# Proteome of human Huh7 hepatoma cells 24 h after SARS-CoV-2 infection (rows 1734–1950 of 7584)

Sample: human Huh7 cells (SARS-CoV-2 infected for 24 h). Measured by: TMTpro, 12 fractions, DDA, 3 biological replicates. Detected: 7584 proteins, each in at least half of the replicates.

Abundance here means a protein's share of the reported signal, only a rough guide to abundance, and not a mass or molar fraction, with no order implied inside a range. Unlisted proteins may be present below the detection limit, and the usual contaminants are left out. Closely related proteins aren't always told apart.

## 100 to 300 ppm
  ACO1 [P21399]
  ACOT9 [Q9Y305]
  ACSF2 [Q96CM8]
  ANO6 [Q4KMQ2]
  ARF4 [P18085]
  ASCC3 [Q8N3C0]
  CAPNS1 [P04632]
  CBX1 [P83916]
  CCDC51 [Q96ER9]
  CD151 [P48509]
  CDK11B [P21127]
  COA7 [Q96BR5]
  CTSC [P53634]
  CYP20A1 [Q6UW02]
  DDX50 [Q9BQ39]
  DNAJC10 [Q8IXB1]
  DRG1 [Q9Y295]
  DST [Q03001]
  EIF2B4 [Q9UI10]
  FAM120A [Q9NZB2]
  FKBP5 [Q13451]
  FLAD1 [Q8NFF5]
  GAPVD1 [Q14C86]
  GLUL [P15104]
  HDGFL2 [Q7Z4V5]
  ILKAP [Q9H0C8]
  KDM3B [Q7LBC6]
  KRI1 [Q8N9T8]
  LARP4B [Q92615]
  LEMD2 [Q8NC56]
  MAOA [P21397]
  MFN2 [O95140]
  MRPS15 [P82914]
  MRPS34 [P82930]
  NCAPH [Q15003]
  NIT2 [Q9NQR4]
  NUP37 [Q8NFH4]
  OSBPL8 [Q9BZF1]
  PCBD1 [P61457]
  PEG10 [Q86TG7]
  PELP1 [Q8IZL8]
  PHF6 [Q8IWS0]
  PIN1 [Q13526]
  PIN4 [Q9Y237]
  PIP4K2C [Q8TBX8]
  PIR [O00625]
  PITPNB [P48739]
  PLBD2 [Q8NHP8]
  POGZ [Q7Z3K3]
  POLD1 [P28340]
  PTPN11 [Q06124]
  RACGAP1 [Q9H0H5]
  RBBP7 [Q16576]
  RBM27 [Q9P2N5]
  RIDA [P52758]
  RIOX2 [Q8IUF8]
  RNF20 [Q5VTR2]
  ROCK2 [O75116]
  SARS2 [Q9NP81]
  SCPEP1 [Q9HB40]
  SEC23B [Q15437]
  SEC61B [P60468]
  SERPINB1 [P30740]
  SLC16A3 [O15427]
  SLC1A5 [Q15758]
  SLC25A4 [P12235]
  SMPD4 [Q9NXE4]
  SPAG9 [O60271]
  STBD1 [O95210]
  STRBP [Q96SI9]
  STXBP3 [O00186]
  SUPV3L1 [Q8IYB8]
  TGM2 [P21980]
  TIMM17B [O60830]
  TPD52L2 [O43399]
  TRAM1 [Q15629]
  TRNT1 [Q96Q11]
  UBE4A [Q14139]
  UCHL5 [Q9Y5K5]
  USP24 [Q9UPU5]
  UTP18 [Q9Y5J1]
  WDFY1 [Q8IWB7]
  WDR5 [P61964]
  YTHDC1 [Q96MU7]
  YTHDF3 [Q7Z739]

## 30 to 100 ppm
  ABCB7 [O75027]
  ACP1 [P24666]
  ACSL1 [P33121]
  AIP [O00170]
  AKR1A1 [P14550]
  ANXA11 [P50995]
  APEH [P13798]
  APOO [Q9BUR5]
  ATP5ME [P56385]
  BNIP1 [Q12981]
  BPNT2 [Q9NX62]
  BPTF [Q12830]
  CBR1 [P16152]
  CDC27 [P30260]
  CENPF [P49454]
  CETN2 [P41208]
  CIAPIN1 [Q6FI81]
  CLDN6 [P56747]
  CLIC4 [Q9Y696]
  COA3 [Q9Y2R0]
  CSNK1A1 [P48729]
  CYB5A [P00167]
  DAZAP1 [Q96EP5]
  DDAH2 [O95865]
  DHX29 [Q7Z478]
  DHX8 [Q14562]
  DIABLO [Q9NR28]
  DNAJC9 [Q8WXX5]
  DNM2 [P50570]
  DPYSL2 [Q16555]
  DRG2 [P55039]
  EHD4 [Q9H223]
  EMG1 [Q92979]
  EPB41 [P11171]
  ETFDH [Q16134]
  EXOSC7 [Q15024]
  F11R [Q9Y624]
  FASTKD5 [Q7L8L6]
  FIP1L1 [Q6UN15]
  FOXRED1 [Q96CU9]
  GCDH [Q92947]
  GLB1 [P16278]
  GNA11 [P29992]
  GPS1 [Q13098]
  GSTA1 [P08263]
  GXYLT1 [Q4G148]
  H2AC6 [Q93077]
  H2BC20P [Q6DN03]
  H3-3A [P84243]
  HACD2 [Q6Y1H2]
  HACL1 [Q9UJ83]
  HAT1 [O14929]
  HEATR3 [Q7Z4Q2]
  HEXA [P06865]
  HINT2 [Q9BX68]
  HMOX1 [P09601]
  HNRNPLL [Q8WVV9]
  IRS4 [O14654]
  ISCA1 [Q9BUE6]
  IWS1 [Q96ST2]
  JPT2 [Q9H910]
  KIF2C [Q99661]
  KNOP1 [Q1ED39]
  LAS1L [Q9Y4W2]
  LSG1 [Q9H089]
  LTN1 [O94822]
  MBD3 [O95983]
  MCCC1 [Q96RQ3]
  METAP2 [P50579]
  MGST3 [O14880]
  MMS19 [Q96T76]
  MRE11 [P49959]
  MRPL40 [Q9NQ50]
  MRPS26 [Q9BYN8]
  MRPS35 [P82673]
  MT-CO2 [P00403]
  MTAP [Q13126]
  MTX1 [Q13505]
  MTX2 [O75431]
  NAP1L4 [Q99733]
  NBAS [A2RRP1]
  NDUFA12 [Q9UI09]
  NFU1 [Q9UMS0]
  NME2 [P22392]
  NOL8 [Q76FK4]
  NOL9 [Q5SY16]
  NPLOC4 [Q8TAT6]
  NPTN [Q9Y639]
  NT5E [P21589]
  NUP35 [Q8NFH5]
  OCIAD1 [Q9NX40]
  PALM2AKAP2 [Q9Y2D5]
  PBK [Q96KB5]
  PDCD5 [O14737]
  PHF5A [Q7RTV0]
  PLEKHA5 [Q9HAU0]
  PNP [P00491]
  PPIG [Q13427]
  PPP2R2A [P63151]
  PREB [Q9HCU5]
  PRORP [O15091]
  PTRH2 [Q9Y3E5]
  RAB3GAP1 [Q15042]
  RB1 [P06400]
  RETSAT [Q6NUM9]
  RFC2 [P35250]
  RHEB [Q15382]
  RPS28 [P62857]
  RRP7A [Q9Y3A4]
  RRP8 [O43159]
  RRS1 [Q15050]
  S100P [P25815]
  SCAF11 [Q99590]
  SF3B4 [Q15427]
  SF3B6 [Q9Y3B4]
  SLC7A2 [P52569]
  SLK [Q9H2G2]
  SNRPB2 [P08579]
  SNRPD3 [P62318]
  SPAG5 [Q96R06]
  SPATS2L [Q9NUQ6]
  SRPK1 [Q96SB4]
  TFIP11 [Q9UBB9]
  TIPRL [O75663]
  TMF1 [P82094]
  TMT1A [Q9H8H3]
  UBFD1 [O14562]
  UBR5 [O95071]
  UTP11 [Q9Y3A2]
  VASP [P50552]
  WDR70 [Q9NW82]
  XAB2 [Q9HCS7]